== BT_3242 Substrate import-associated zinc metallohydrolase lipoprotein, Bacteroides thetaiotaomicron [Q8A2R3] ==

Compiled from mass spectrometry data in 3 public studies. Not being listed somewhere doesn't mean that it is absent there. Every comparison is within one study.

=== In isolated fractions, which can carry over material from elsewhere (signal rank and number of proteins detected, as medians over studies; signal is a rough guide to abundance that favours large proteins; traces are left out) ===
- cultured cells, outer membrane vesicles: #190 of 760 (1 study)
- cultured cells, membranes: #670 of 3200 (1 study)

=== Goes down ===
- glucose-6-phosphate dehydrogenase (BT1221) deletion vs wild type [outer membrane vesicles from cultures of Bacteroides thetaiotaomicron VPI-5482]: 2.2x (n=5)
- ppGpp0 in rokA deletion vs rokA deletion alone [whole cells of Bacteroides thetaiotaomicron VPI-5482]: 2.7x (n=5)